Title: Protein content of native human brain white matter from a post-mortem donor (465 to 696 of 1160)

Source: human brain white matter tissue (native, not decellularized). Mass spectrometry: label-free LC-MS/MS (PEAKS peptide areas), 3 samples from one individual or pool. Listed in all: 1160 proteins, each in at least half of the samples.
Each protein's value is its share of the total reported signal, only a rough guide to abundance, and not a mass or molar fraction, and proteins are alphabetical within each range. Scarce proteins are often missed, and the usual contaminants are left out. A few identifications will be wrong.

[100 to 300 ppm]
{"gene": "ACLY", "accession": "P53396", "protein": "ATP-citrate synthase"}
{"gene": "ACSF3", "accession": "Q4G176", "protein": "Malonate--CoA ligase ACSF3, mitochondrial"}
{"gene": "ACTR2", "accession": "P61160", "protein": "Actin-related protein 2"}
{"gene": "AK1", "accession": "P00568", "protein": "Adenylate kinase isoenzyme 1"}
{"gene": "AKAP12", "accession": "Q02952", "protein": "A-kinase anchor protein 12"}
{"gene": "ANXA5", "accession": "P08758", "protein": "Annexin A5"}
{"gene": "AP2S1", "accession": "P53680", "protein": "AP-2 complex subunit sigma"}
{"gene": "APOO", "accession": "Q9BUR5", "protein": "MICOS complex subunit MIC26"}
{"gene": "ARL6IP1", "accession": "Q15041", "protein": "ADP-ribosylation factor-like protein 6-interacting protein 1"}
{"gene": "ATP5F1D", "accession": "P30049", "protein": "ATP synthase F(1) complex subunit delta, mitochondrial"}
{"gene": "CAMKV", "accession": "Q8NCB2", "protein": "CaM kinase-like vesicle-associated protein"}
{"gene": "CARNS1", "accession": "A5YM72", "protein": "Carnosine synthase 1"}
{"gene": "CCT2", "accession": "P78371", "protein": "T-complex protein 1 subunit beta"}
{"gene": "CCT4", "accession": "P50991", "protein": "T-complex protein 1 subunit delta"}
{"gene": "CCT6B", "accession": "Q92526", "protein": "T-complex protein 1 subunit zeta-2"}
{"gene": "CD44", "accession": "P16070", "protein": "CD44 antigen"}
{"gene": "CD47", "accession": "Q08722", "protein": "Leukocyte surface antigen CD47"}
{"gene": "CISD1", "accession": "Q9NZ45", "protein": "CDGSH iron-sulfur domain-containing protein 1"}
{"gene": "CLIC4", "accession": "Q9Y696", "protein": "Chloride intracellular channel protein 4"}
{"gene": "CLTB", "accession": "P09497", "protein": "Clathrin light chain B"}
{"gene": "CMPK1", "accession": "P30085", "protein": "UMP-CMP kinase"}
{"gene": "COX6C", "accession": "P09669", "protein": "Cytochrome c oxidase subunit 6C"}
{"gene": "COX7A2", "accession": "P14406", "protein": "Cytochrome c oxidase subunit 7A2, mitochondrial"}
{"gene": "CPNE6", "accession": "O95741", "protein": "Copine-6"}
{"gene": "CRYM", "accession": "Q14894", "protein": "Ketimine reductase mu-crystallin"}
{"gene": "CTNND2", "accession": "Q9UQB3", "protein": "Catenin delta-2"}
{"gene": "CYFIP2", "accession": "Q96F07", "protein": "Cytoplasmic FMR1-interacting protein 2"}
{"gene": "CYRIA", "accession": "Q9H0Q0", "protein": "CYFIP-related Rac1 interactor A"}
{"gene": "DAAM2", "accession": "Q86T65", "protein": "Disheveled-associated activator of morphogenesis 2"}
{"gene": "DCLK2", "accession": "Q8N568", "protein": "Serine/threonine-protein kinase DCLK2"}
{"gene": "DDX1", "accession": "Q92499", "protein": "ATP-dependent RNA helicase DDX1"}
{"gene": "DDX3X", "accession": "O00571", "protein": "ATP-dependent RNA helicase DDX3X"}
{"gene": "DSTN", "accession": "P60981", "protein": "Destrin"}
{"gene": "DYNC1LI2", "accession": "O43237", "protein": "Cytoplasmic dynein 1 light intermediate chain 2"}
{"gene": "EEF1G", "accession": "P26641", "protein": "Elongation factor 1-gamma"}
{"gene": "EIF4H", "accession": "Q15056", "protein": "Eukaryotic translation initiation factor 4H"}
{"gene": "ENDOD1", "accession": "O94919", "protein": "Endonuclease domain-containing 1 protein"}
{"gene": "FLOT2", "accession": "Q14254", "protein": "Flotillin-2"}
{"gene": "GAP43", "accession": "P17677", "protein": "Neuromodulin"}
{"gene": "GSTM3", "accession": "P21266", "protein": "Glutathione S-transferase Mu 3"}
{"gene": "H1-0", "accession": "P07305", "protein": "Histone H1.0"}
{"gene": "HACD3", "accession": "Q9P035", "protein": "Very-long-chain (3R)-3-hydroxyacyl-CoA dehydratase 3"}
{"gene": "HEPACAM", "accession": "Q14CZ8", "protein": "Hepatic and glial cell adhesion molecule"}
{"gene": "HNRNPA3", "accession": "P51991", "protein": "Heterogeneous nuclear ribonucleoprotein A3"}
{"gene": "HNRNPD", "accession": "Q14103", "protein": "Heterogeneous nuclear ribonucleoprotein D0"}
{"gene": "HNRNPDL", "accession": "O14979", "protein": "Heterogeneous nuclear ribonucleoprotein D-like"}
{"gene": "HNRNPU", "accession": "Q00839", "protein": "Heterogeneous nuclear ribonucleoprotein U"}
{"gene": "IPO5", "accession": "O00410", "protein": "Importin-5"}
{"gene": "IPO7", "accession": "O95373", "protein": "Importin-7"}
{"gene": "KLC1", "accession": "Q07866", "protein": "Kinesin light chain 1"}
{"gene": "L1CAM", "accession": "P32004", "protein": "Neural cell adhesion molecule L1"}
{"gene": "LIPE", "accession": "Q05469", "protein": "Hormone-sensitive lipase"}
{"gene": "LLGL1", "accession": "Q15334", "protein": "Lethal(2) giant larvae protein homolog 1"}
{"gene": "MAP2K2", "accession": "P36507", "protein": "Dual specificity mitogen-activated protein kinase kinase 2"}
{"gene": "MAPT", "accession": "P10636", "protein": "Microtubule-associated protein tau"}
{"gene": "MDH1", "accession": "P40925", "protein": "Malate dehydrogenase, cytoplasmic"}
{"gene": "MYO5B", "accession": "Q9ULV0", "protein": "Unconventional myosin-Vb"}
{"gene": "NCAM2", "accession": "O15394", "protein": "Neural cell adhesion molecule 2"}
{"gene": "NCDN", "accession": "Q9UBB6", "protein": "Neurochondrin"}
{"gene": "NCL", "accession": "P19338", "protein": "Nucleolin"}
{"gene": "NDUFA4", "accession": "O00483", "protein": "Cytochrome c oxidase subunit NDUFA4"}
{"gene": "NDUFB8", "accession": "O95169", "protein": "NADH dehydrogenase [ubiquinone] 1 beta subcomplex subunit 8, mitochondrial"}
{"gene": "NDUFS2", "accession": "O75306", "protein": "NADH dehydrogenase [ubiquinone] iron-sulfur protein 2, mitochondrial"}
{"gene": "NDUFV2", "accession": "P19404", "protein": "NADH dehydrogenase [ubiquinone] flavoprotein 2, mitochondrial"}
{"gene": "NPEPPS", "accession": "P55786", "protein": "Puromycin-sensitive aminopeptidase"}
{"gene": "NPM1", "accession": "P06748", "protein": "Nucleophosmin"}
{"gene": "OGDHL", "accession": "Q9ULD0", "protein": "2-oxoglutarate dehydrogenase-like, mitochondrial"}
{"gene": "PACSIN1", "accession": "Q9BY11", "protein": "Protein kinase C and casein kinase substrate in neurons protein 1"}
{"gene": "PARP1", "accession": "P09874", "protein": "Poly [ADP-ribose] polymerase 1"}
{"gene": "PDHA1", "accession": "P08559", "protein": "Pyruvate dehydrogenase E1 component subunit alpha, somatic form, mitochondrial"}
{"gene": "PFN1", "accession": "P07737", "protein": "Profilin-1"}
{"gene": "PLLP", "accession": "Q9Y342", "protein": "Plasmolipin"}
{"gene": "PPIB", "accession": "P23284", "protein": "Peptidyl-prolyl cis-trans isomerase B"}
{"gene": "PPME1", "accession": "Q9Y570", "protein": "Protein phosphatase methylesterase 1"}
{"gene": "PRDX3", "accession": "P30048", "protein": "Thioredoxin-dependent peroxide reductase, mitochondrial"}
{"gene": "PSAT1", "accession": "Q9Y617", "protein": "Phosphoserine aminotransferase"}
{"gene": "PTPRZ1", "accession": "P23471", "protein": "Receptor-type tyrosine-protein phosphatase zeta"}
{"gene": "RAN", "accession": "P62826", "protein": "GTP-binding nuclear protein Ran"}
{"gene": "RAP1GDS1", "accession": "P52306", "protein": "Rap1 GTPase-GDP dissociation stimulator 1"}
{"gene": "RAP2B", "accession": "P61225", "protein": "Ras-related protein Rap-2b"}
{"gene": "RAP2C", "accession": "Q9Y3L5", "protein": "Ras-related protein Rap-2c"}
{"gene": "RHOA", "accession": "P61586", "protein": "Transforming protein RhoA"}
{"gene": "RHOB", "accession": "P62745", "protein": "Rho-related GTP-binding protein RhoB"}
{"gene": "RHOG", "accession": "P84095", "protein": "Rho-related GTP-binding protein RhoG"}
{"gene": "RPLP1", "accession": "P05386", "protein": "Large ribosomal subunit protein P1"}
{"gene": "RRAS", "accession": "P10301", "protein": "Ras-related protein R-Ras"}
{"gene": "SARS1", "accession": "P49591", "protein": "Serine--tRNA ligase, cytoplasmic"}
{"gene": "SEPTIN3", "accession": "Q9UH03", "protein": "Neuronal-specific septin-3"}
{"gene": "SEPTIN5", "accession": "Q99719", "protein": "Septin-5"}
{"gene": "SFXN1", "accession": "Q9H9B4", "protein": "Sideroflexin-1"}
{"gene": "SKP1", "accession": "P63208", "protein": "S-phase kinase-associated protein 1"}
{"gene": "SLC17A7", "accession": "Q9P2U7", "protein": "Vesicular glutamate transporter 1"}
{"gene": "SLC25A13", "accession": "Q9UJS0", "protein": "Electrogenic aspartate/glutamate antiporter SLC25A13, mitochondrial"}
{"gene": "SLC3A2", "accession": "P08195", "protein": "Amino acid transporter heavy chain SLC3A2"}
{"gene": "SLC4A7", "accession": "Q9Y6M7", "protein": "Sodium bicarbonate cotransporter 3"}
{"gene": "SNX1", "accession": "Q13596", "protein": "Sorting nexin-1"}
{"gene": "SNX3", "accession": "O60493", "protein": "Sorting nexin-3"}
{"gene": "SRI", "accession": "P30626", "protein": "Sorcin"}
{"gene": "STMN1", "accession": "P16949", "protein": "Stathmin"}
{"gene": "STOM", "accession": "P27105", "protein": "Stomatin"}
{"gene": "SUGT1", "accession": "Q9Y2Z0", "protein": "Protein SGT1 homolog"}
{"gene": "SV2A", "accession": "Q7L0J3", "protein": "Synaptic vesicle glycoprotein 2A"}
{"gene": "TAGLN3", "accession": "Q9UI15", "protein": "Transgelin-3"}
{"gene": "TOM1", "accession": "O60784", "protein": "Target of Myb1 membrane trafficking protein"}
{"gene": "TOMM70", "accession": "O94826", "protein": "Mitochondrial import receptor subunit TOM70"}
{"gene": "TPP1", "accession": "O14773", "protein": "Tripeptidyl-peptidase 1"}
{"gene": "TRAP1", "accession": "Q12931", "protein": "Heat shock protein 75 kDa, mitochondrial"}
{"gene": "TRIM2", "accession": "Q9C040", "protein": "Tripartite motif-containing protein 2"}
{"gene": "UBE2N", "accession": "P61088", "protein": "Ubiquitin-conjugating enzyme E2 N"}
{"gene": "UQCRB", "accession": "P14927", "protein": "Cytochrome b-c1 complex subunit 7"}
{"gene": "UQCRC1", "accession": "P31930", "protein": "Cytochrome b-c1 complex subunit 1, mitochondrial"}
{"gene": "VAMP1", "accession": "P23763", "protein": "Vesicle-associated membrane protein 1"}
{"gene": "VAPA", "accession": "Q9P0L0", "protein": "Vesicle-associated membrane protein-associated protein A"}
{"gene": "YES1", "accession": "P07947", "protein": "Tyrosine-protein kinase Yes"}

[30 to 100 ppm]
{"gene": "A2M", "accession": "P01023", "protein": "Alpha-2-macroglobulin"}
{"gene": "ADH5", "accession": "P11766", "protein": "Alcohol dehydrogenase class-3"}
{"gene": "ALDH5A1", "accession": "P51649", "protein": "Succinate-semialdehyde dehydrogenase, mitochondrial"}
{"gene": "ALDH6A1", "accession": "Q02252", "protein": "Methylmalonate-semialdehyde/malonate-semialdehyde dehydrogenase [acylating], mitochondrial"}
{"gene": "ANK3", "accession": "Q12955", "protein": "Ankyrin-3"}
{"gene": "ANXA1", "accession": "P04083", "protein": "Annexin A1"}
{"gene": "APOD", "accession": "P05090", "protein": "Apolipoprotein D"}
{"gene": "ARHGAP1", "accession": "Q07960", "protein": "Rho GTPase-activating protein 1"}
{"gene": "ASAH1", "accession": "Q13510", "protein": "Acid ceramidase"}
{"gene": "ATIC", "accession": "P31939", "protein": "Bifunctional purine biosynthesis protein ATIC"}
{"gene": "ATP6V1D", "accession": "Q9Y5K8", "protein": "V-type proton ATPase subunit D"}
{"gene": "ATP8A1", "accession": "Q9Y2Q0", "protein": "Phospholipid-transporting ATPase IA"}
{"gene": "BAIAP2", "accession": "Q9UQB8", "protein": "BAR/IMD domain-containing adapter protein 2"}
{"gene": "BDH1", "accession": "Q02338", "protein": "D-beta-hydroxybutyrate dehydrogenase, mitochondrial"}
{"gene": "C1QBP", "accession": "Q07021", "protein": "Complement component 1 Q subcomponent-binding protein, mitochondrial"}
{"gene": "CA2", "accession": "P00918", "protein": "Carbonic anhydrase 2"}
{"gene": "CADM2", "accession": "Q8N3J6", "protein": "Cell adhesion molecule 2"}
{"gene": "CAMK1D", "accession": "Q8IU85", "protein": "Calcium/calmodulin-dependent protein kinase type 1D"}
{"gene": "CAP1", "accession": "Q01518", "protein": "Adenylyl cyclase-associated protein 1"}
{"gene": "CD82", "accession": "P27701", "protein": "CD82 antigen"}
{"gene": "CDC42BPB", "accession": "Q9Y5S2", "protein": "Serine/threonine-protein kinase MRCK beta"}
{"gene": "CLASP2", "accession": "O75122", "protein": "CLIP-associating protein 2"}
{"gene": "CNTN2", "accession": "Q02246", "protein": "Contactin-2"}
{"gene": "COL3A1", "accession": "P02461", "protein": "Collagen alpha-1(III) chain"}
{"gene": "COL4A2", "accession": "P08572", "protein": "Collagen alpha-2(IV) chain"}
{"gene": "COTL1", "accession": "Q14019", "protein": "Coactosin-like protein"}
{"gene": "COX6B1", "accession": "P14854", "protein": "Cytochrome c oxidase subunit 6B1"}
{"gene": "CRAT", "accession": "P43155", "protein": "Carnitine O-acetyltransferase"}
{"gene": "CSRP1", "accession": "P21291", "protein": "Cysteine and glycine-rich protein 1"}
{"gene": "CTNNA2", "accession": "P26232", "protein": "Catenin alpha-2"}
{"gene": "CUL3", "accession": "Q13618", "protein": "Cullin-3"}
{"gene": "CYFIP1", "accession": "Q7L576", "protein": "Cytoplasmic FMR1-interacting protein 1"}
{"gene": "CYRIB", "accession": "Q9NUQ9", "protein": "CYFIP-related Rac1 interactor B"}
{"gene": "DPP10", "accession": "Q8N608", "protein": "Inactive dipeptidyl peptidase 10"}
{"gene": "EIF5A", "accession": "P63241", "protein": "Eukaryotic translation initiation factor 5A-1"}
{"gene": "EPHX1", "accession": "P07099", "protein": "Epoxide hydrolase 1"}
{"gene": "EPN2", "accession": "O95208", "protein": "Epsin-2"}
{"gene": "FHL1", "accession": "Q13642", "protein": "Four and a half LIM domains protein 1"}
{"gene": "FRYL", "accession": "O94915", "protein": "Protein furry homolog-like"}
{"gene": "FTL", "accession": "P02792", "protein": "Ferritin light chain"}
{"gene": "GNAZ", "accession": "P19086", "protein": "Guanine nucleotide-binding protein G(z) subunit alpha"}
{"gene": "GNL1", "accession": "P36915", "protein": "Guanine nucleotide-binding protein-like 1"}
{"gene": "GSTM2", "accession": "P28161", "protein": "Glutathione S-transferase Mu 2"}
{"gene": "GSTP1", "accession": "P09211", "protein": "Glutathione S-transferase P"}
{"gene": "GSTT2B", "accession": "P0CG30", "protein": "Glutathione S-transferase theta-2B"}
{"gene": "HMOX2", "accession": "P30519", "protein": "Heme oxygenase 2"}
{"gene": "HNRNPH2", "accession": "P55795", "protein": "Heterogeneous nuclear ribonucleoprotein H2"}
{"gene": "HNRNPK", "accession": "P61978", "protein": "Heterogeneous nuclear ribonucleoprotein K"}
{"gene": "HPX", "accession": "P02790", "protein": "Hemopexin"}
{"gene": "KIF21A", "accession": "Q7Z4S6", "protein": "Kinesin-like protein KIF21A"}
{"gene": "LAMP2", "accession": "P13473", "protein": "Lysosome-associated membrane glycoprotein 2"}
{"gene": "LANCL2", "accession": "Q9NS86", "protein": "LanC-like protein 2"}
{"gene": "LASP1", "accession": "Q14847", "protein": "LIM and SH3 domain protein 1"}
{"gene": "LGI3", "accession": "Q8N145", "protein": "Leucine-rich repeat LGI family member 3"}
{"gene": "LMNB2", "accession": "Q03252", "protein": "Lamin-B2"}
{"gene": "LY6H", "accession": "O94772", "protein": "Lymphocyte antigen 6H"}
{"gene": "MAP4", "accession": "P27816", "protein": "Microtubule-associated protein 4"}
{"gene": "MAPK1", "accession": "P28482", "protein": "Mitogen-activated protein kinase 1"}
{"gene": "MATR3", "accession": "P43243", "protein": "Matrin-3"}
{"gene": "MGST3", "accession": "O14880", "protein": "Glutathione S-transferase 3, mitochondrial"}
{"gene": "MOBP", "accession": "Q13875", "protein": "Myelin-associated oligodendrocyte basic protein"}
{"gene": "MYH11", "accession": "P35749", "protein": "Myosin-11"}
{"gene": "MYL12A", "accession": "P19105", "protein": "Myosin regulatory light chain 12A"}
{"gene": "NCAN", "accession": "O14594", "protein": "Neurocan core protein"}
{"gene": "NDUFA13", "accession": "Q9P0J0", "protein": "NADH dehydrogenase [ubiquinone] 1 alpha subcomplex subunit 13"}
{"gene": "NDUFA5", "accession": "Q16718", "protein": "NADH dehydrogenase [ubiquinone] 1 alpha subcomplex subunit 5"}
{"gene": "NDUFB3", "accession": "O43676", "protein": "NADH dehydrogenase [ubiquinone] 1 beta subcomplex subunit 3"}
{"gene": "NIPSNAP2", "accession": "O75323", "protein": "Protein NipSnap homolog 2"}
{"gene": "NTM", "accession": "Q9P121", "protein": "Neurotrimin"}
{"gene": "OPCML", "accession": "Q14982", "protein": "Opioid-binding protein/cell adhesion molecule"}
{"gene": "P4HB", "accession": "P07237", "protein": "Protein disulfide-isomerase"}
{"gene": "PCBP1", "accession": "Q15365", "protein": "Poly(rC)-binding protein 1"}
{"gene": "PCBP2", "accession": "Q15366", "protein": "Poly(rC)-binding protein 2"}
{"gene": "PCSK1N", "accession": "Q9UHG2", "protein": "ProSAAS"}
{"gene": "PFN2", "accession": "P35080", "protein": "Profilin-2"}
{"gene": "PHF24", "accession": "Q9UPV7", "protein": "PHD finger protein 24"}
{"gene": "PIK3C3", "accession": "Q8NEB9", "protein": "Phosphatidylinositol 3-kinase catalytic subunit type 3"}
{"gene": "PIP4K2B", "accession": "P78356", "protein": "Phosphatidylinositol 5-phosphate 4-kinase type-2 beta"}
{"gene": "PLPBP", "accession": "O94903", "protein": "Pyridoxal phosphate homeostasis protein"}
{"gene": "PMP2", "accession": "P02689", "protein": "Myelin P2 protein"}
{"gene": "PPP3CA", "accession": "Q08209", "protein": "Protein phosphatase 3 catalytic subunit alpha"}
{"gene": "PPP3CB", "accession": "P16298", "protein": "Serine/threonine-protein phosphatase 2B catalytic subunit beta isoform"}
{"gene": "PRKAR2B", "accession": "P31323", "protein": "cAMP-dependent protein kinase type II-beta regulatory subunit"}
{"gene": "PRPF8", "accession": "Q6P2Q9", "protein": "Pre-mRNA-processing-splicing factor 8"}
{"gene": "PRXL2A", "accession": "Q9BRX8", "protein": "Peroxiredoxin-like 2A"}
{"gene": "PRXL2B", "accession": "Q8TBF2", "protein": "Prostamide/prostaglandin F synthase"}
{"gene": "PSMD12", "accession": "O00232", "protein": "26S proteasome non-ATPase regulatory subunit 12"}
{"gene": "PTPRS", "accession": "Q13332", "protein": "Receptor-type tyrosine-protein phosphatase S"}
{"gene": "RAB31", "accession": "Q13636", "protein": "Ras-related protein Rab-31"}
{"gene": "RAB7A", "accession": "P51149", "protein": "Ras-related protein Rab-7a"}
{"gene": "RBP1", "accession": "P09455", "protein": "Retinol-binding protein 1"}
{"gene": "RHEB", "accession": "Q15382", "protein": "GTP-binding protein Rheb"}
{"gene": "RPL12", "accession": "P30050", "protein": "Large ribosomal subunit protein uL11"}
{"gene": "RPS10", "accession": "P46783", "protein": "Small ribosomal subunit protein eS10"}
{"gene": "RPS2", "accession": "P15880", "protein": "Small ribosomal subunit protein uS5"}
{"gene": "RPS3", "accession": "P23396", "protein": "Small ribosomal subunit protein uS3"}
{"gene": "RTRAF", "accession": "Q9Y224", "protein": "RNA transcription, translation and transport factor protein"}
{"gene": "SAA1", "accession": "P0DJI8", "protein": "Serum amyloid A-1 protein"}
{"gene": "SACM1L", "accession": "Q9NTJ5", "protein": "Phosphatidylinositol-3-phosphatase SAC1"}
{"gene": "SBF1", "accession": "O95248", "protein": "Myotubularin-related protein 5"}
{"gene": "SCAMP5", "accession": "Q8TAC9", "protein": "Secretory carrier-associated membrane protein 5"}
{"gene": "SFXN3", "accession": "Q9BWM7", "protein": "Sideroflexin-3"}
{"gene": "SLC2A14", "accession": "Q8TDB8", "protein": "Solute carrier family 2, facilitated glucose transporter member 14"}
{"gene": "SLC2A3", "accession": "P11169", "protein": "Solute carrier family 2, facilitated glucose transporter member 3"}
{"gene": "SNX12", "accession": "Q9UMY4", "protein": "Sorting nexin-12"}
{"gene": "SNX2", "accession": "O60749", "protein": "Sorting nexin-2"}
{"gene": "SPTBN4", "accession": "Q9H254", "protein": "Spectrin beta chain, non-erythrocytic 4"}
{"gene": "SRGAP1", "accession": "Q7Z6B7", "protein": "SLIT-ROBO Rho GTPase-activating protein 1"}
{"gene": "SYN3", "accession": "O14994", "protein": "Synapsin-3"}
{"gene": "TBC1D15", "accession": "Q8TC07", "protein": "TBC1 domain family member 15"}
{"gene": "TBCB", "accession": "Q99426", "protein": "Tubulin-folding cofactor B"}
{"gene": "TOLLIP", "accession": "Q9H0E2", "protein": "Toll-interacting protein"}
{"gene": "TPM4", "accession": "P67936", "protein": "Tropomyosin alpha-4 chain"}
{"gene": "TRIM28", "accession": "Q13263", "protein": "Transcription intermediary factor 1-beta"}
{"gene": "UBXN1", "accession": "Q04323", "protein": "UBX domain-containing protein 1"}
{"gene": "UFL1", "accession": "O94874", "protein": "E3 UFM1-protein ligase 1"}
{"gene": "VPS35", "accession": "Q96QK1", "protein": "Vacuolar protein sorting-associated protein 35"}
{"gene": "XRCC6", "accession": "P12956", "protein": "X-ray repair cross-complementing protein 6"}